# PE O-14:1_18:1

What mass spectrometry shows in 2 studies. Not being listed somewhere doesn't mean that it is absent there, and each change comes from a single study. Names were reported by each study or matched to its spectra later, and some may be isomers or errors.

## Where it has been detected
testis (Mus musculus): 1 study
white adipose tissue (Mus musculus): 1 study

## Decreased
Fads2 knockout vs wild type [testis of 8-10 week old male C57BL/6J mice]: 1.6-fold (n=3)